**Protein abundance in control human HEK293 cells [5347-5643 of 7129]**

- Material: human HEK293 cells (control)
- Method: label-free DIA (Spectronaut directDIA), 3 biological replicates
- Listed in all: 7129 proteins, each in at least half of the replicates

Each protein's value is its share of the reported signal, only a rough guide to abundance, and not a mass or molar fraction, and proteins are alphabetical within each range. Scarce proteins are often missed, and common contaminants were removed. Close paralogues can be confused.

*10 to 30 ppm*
ABHD14B [Q96IU4]; ABHD17A [Q96GS6]; ACBD6 [Q9BR61]; ACBD7 [Q8N6N7]; AMACR [Q9UHK6]; ANAPC10 [Q9UM13]; ARHGAP8 [P85298]; ATF2 [P15336]; BCL11A [Q9H165]; BECN1 [Q14457]; BORCS7 [Q96B45]; BORCS8 [Q96FH0]; C19orf12 [Q9NSK7]; C1orf226 [A1L170]; C1orf43 [Q9BWL3]; CASC3 [O15234]; CENPQ [Q7L2Z9]; CHUK [O15111]; CIBAR1 [A1XBS5]; CMTM4 [Q8IZR5].
CMTM7 [Q96FZ5]; CNN2 [Q99439]; CNNM1 [Q9NRU3]; COG2 [Q14746]; CSNK1G2 [P78368]; CUEDC2 [Q9H467]; D2HGDH [Q8N465]; DCP1B [Q8IZD4]; DDR1 [Q08345]; DOLPP1 [Q86YN1]; DVL3 [Q92997]; EML1 [O00423]; EXOC6B [Q9Y2D4]; FAIM [Q9NVQ4]; FAM107B [Q9H098]; FBN2 [P35556]; FIS1 [Q9Y3D6]; FKRP [Q9H9S5]; FOCAD [Q5VW36]; FOXO3 [O43524].
GCC2 [Q8IWJ2]; GEMIN7 [Q9H840]; GLT8D1 [Q68CQ7]; GPRIN1 [Q7Z2K8]; GSE1 [Q14687]; GSKIP [Q9P0R6]; HOXA13 [P31271]; IFNAR1 [P17181]; IGSF3 [O75054]; IL13RA1 [P78552]; IMPA2 [O14732]; KAT8 [Q9H7Z6]; LPCAT4 [Q643R3]; LRFN3 [Q9BTN0]; LRP11 [Q86VZ4]; MBTPS1 [Q14703]; METTL14 [Q9HCE5]; METTL2A [Q96IZ6]; MGAT1 [P26572]; MIER1 [Q8N108].
MLLT1 [Q03111]; NCOR2 [Q9Y618]; NEDD1 [Q8NHV4]; NEPRO [Q6NW34]; NES [P48681]; NFRKB [Q6P4R8]; NHSL3 [Q9P206]; NMT2 [O60551]; NUDT2 [P50583]; PAX6 [P26367]; PHACTR4 [Q8IZ21]; POMK [Q9H5K3]; PPP1R12C [Q9BZL4]; PPP3CB [P16298]; PPP4R3B [Q5MIZ7]; PPP6R2 [O75170]; RAB33B [Q9H082]; RBIS [Q8N0T1]; RHBDD2 [Q6NTF9]; RINL [Q6ZS11].
RUFY3 [Q7L099]; SCARF2 [Q96GP6]; SDK1 [Q7Z5N4]; SDSL [Q96GA7]; SGCE [O43556]; SH3BGRL2 [Q9UJC5]; SLC12A9 [Q9BXP2]; SLC25A15 [Q9Y619]; SLC37A3 [Q8NCC5]; SLC9A6 [Q92581]; SMG1 [Q96Q15]; SPATS2 [Q86XZ4]; SPON1 [Q9HCB6]; SSNA1 [O43805]; ST7L [Q8TDW4]; STXBP4 [Q6ZWJ1]; STXBP6 [Q8NFX7]; SUPT20H [Q8NEM7]; TAB2 [Q9NYJ8]; TADA2B [Q86TJ2].
TBC1D20 [Q96BZ9]; TCF3 [P15923]; TEFM [Q96QE5]; TFDP1 [Q14186]; TGFBR1 [P36897]; TGOLN2 [O43493]; TIPIN [Q9BVW5]; TLCD1 [Q96CP7]; TMEM120A [Q9BXJ8]; TMEM35B [Q8NCS4]; TNIK [Q9UKE5]; TRAPPC12 [Q8WVT3]; TRAPPC6B [Q86SZ2]; TRIM11 [Q96F44]; TRMT61A [Q96FX7]; TRPS1 [Q9UHF7]; TSR3 [Q9UJK0]; TTC5 [Q8N0Z6]; TWNK [Q96RR1]; UXS1 [Q8NBZ7].
VAMP4 [O75379]; WWP1 [Q9H0M0]; WWP2 [O00308]; YEATS2 [Q9ULM3]; ZFPL1 [O95159]; ZFX [P17010]; ZNF106 [Q9H2Y7]; ZNF292 [O60281]; ZNF516 [Q92618]; ZNF581 [Q9P0T4]; ZNF629 [Q9UEG4]; ZNF800 [Q2TB10].

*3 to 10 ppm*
ACTR5 [Q9H9F9]; ANKRD52 [Q8NB46]; ANKS1A [Q92625]; ANO10 [Q9NW15]; APBB1 [O00213]; ARHGEF12 [Q9NZN5]; ASB3 [Q9Y575]; ATG101 [Q9BSB4]; ATG2A [Q2TAZ0]; ATXN3 [P54252]; BANP [Q8N9N5]; BET1L [Q9NYM9]; BLOC1S5 [Q8TDH9]; BRWD1 [Q9NSI6]; C2CD2L [O14523]; CACUL1 [Q86Y37]; CASP8 [Q14790]; CCNH [P51946]; CCNL2 [Q96S94]; CDT1 [Q9H211]; CENPT [Q96BT3]; CEP192 [Q8TEP8].
CGNL1 [Q0VF96]; CHMP7 [Q8WUX9]; CHSY1 [Q86X52]; CIC [Q96RK0]; CLCN7 [P51798]; CLK2 [P49760]; CLK4 [Q9HAZ1]; COMMD1 [Q8N668]; COMMD8 [Q9NX08]; COMTD1 [Q86VU5]; COX6A1 [P12074]; CPNE2 [Q96FN4]; CROT [Q9UKG9]; CYBC1 [Q9BQA9]; DCP1A [Q9NPI6]; DCTD [P32321]; DEAF1 [O75398]; DESI1 [Q6ICB0]; DHX35 [Q9H5Z1]; DMXL1 [Q9Y485]; DNAJB14 [Q8TBM8]; DNAJC13 [O75165].
DNAJC16 [Q9Y2G8]; DNAJC18 [Q9H819]; DNMBP [Q6XZF7]; DNTTIP1 [Q9H147]; DTL [Q9NZJ0]; DTNB [O60941]; ELP2 [Q6IA86]; FAM171A1 [Q5VUB5]; FAM171A2 [A8MVW0]; FANCA [O15360]; FAR2 [Q96K12]; FBXO3 [Q9UK99]; FLYWCH1 [Q4VC44]; FURIN [P09958]; FYCO1 [Q9BQS8]; GPATCH11 [Q8N954]; GPBP1 [Q86WP2]; GPX4 [P36969]; GRB10 [Q13322]; HDAC3 [O15379]; HERC4 [Q5GLZ8]; HOXD13 [P35453].
HSPA6 [P17066]; IKZF5 [Q9H5V7]; INPP4A [Q96PE3]; ITPRIP [Q8IWB1]; IVNS1ABP [Q9Y6Y0]; KDELR1 [P24390]; KDM5A [P29375]; KDM6A [O15550]; KLF16 [Q9BXK1]; KLHL7 [Q8IXQ5]; KNTC1 [P50748]; MAFG [O15525]; MAPK9 [P45984]; MED6 [O75586]; MEGF8 [Q7Z7M0]; MEX3A [A1L020]; MFSD5 [Q6N075]; MFSD8 [Q8NHS3]; MMS22L [Q6ZRQ5]; MSRB3 [Q8IXL7]; MTMR6 [Q9Y217]; NAA40 [Q86UY6].
NRDE2 [Q9H7Z3]; NRP2 [O60462]; NUDT8 [Q8WV74]; ORC1 [Q13415]; ORC5 [O43913]; OTUD5 [Q96G74]; OTULINL [Q9NUU6]; PAAT [Q9H8K7]; PALD1 [Q9ULE6]; PARG [Q86W56]; PARP16 [Q8N5Y8]; PARVB [Q9HBI1]; PDE3B [Q13370]; PDSS1 [Q5T2R2]; PKNOX1 [P55347]; PLCG2 [P16885]; PRKAB1 [Q9Y478]; PRPF40B [Q6NWY9]; PTTG1 [O95997]; PYCR3 [Q53H96]; RAB6B [Q9NRW1]; RBM38 [Q9H0Z9].
RCCD1 [A6NED2]; RFX5 [P48382]; RMI2 [Q96E14]; RNF167 [Q9H6Y7]; RPP40 [O75818]; RTF2 [Q9BY42]; RTKN [Q9BST9]; RTN4R [Q9BZR6]; SAC3D1 [A6NKF1]; SALL2 [Q9Y467]; SBNO1 [A3KN83]; SCNM1 [Q9BWG6]; SEC22A [Q96IW7]; SEMA4C [Q9C0C4]; SERPINE2 [P07093]; SH3BP1 [Q9Y3L3]; SH3KBP1 [Q96B97]; SHCBP1 [Q8NEM2]; SKP2 [Q13309]; SLC2A13 [Q96QE2]; SLC38A10 [Q9HBR0]; SNAP91 [O60641].
SNUPN [O95149]; SP3 [Q02447]; SPPL2B [Q8TCT7]; SREBF2 [Q12772]; TCP11L1 [Q9NUJ3]; TDP2 [O95551]; TFR2 [Q9UP52]; THAP12 [O43422]; TIMP1 [P01033]; TLE5 [Q08117]; TLR9 [Q9NR96]; TMED8 [Q6PL24]; TMEM104 [Q8NE00]; TMEM127 [O75204]; TMEM94 [Q12767]; TMLHE [Q9NVH6]; TNRC6C [Q9HCJ0]; TRAPPC8 [Q9Y2L5]; TRIM13 [O60858]; TRMT61B [Q9BVS5]; TUBA4A [P68366]; TYRO3 [Q06418].
ULBP1 [Q9BZM6]; USP28 [Q96RU2]; USP54 [Q70EL1]; UST [Q9Y2C2]; VPS37A [Q8NEZ2]; YAF2 [Q8IY57]; YIF1A [O95070]; ZBTB7A [O95365]; ZCRB1 [Q8TBF4]; ZDHHC6 [Q9H6R6]; ZFP64 [Q9NTW7].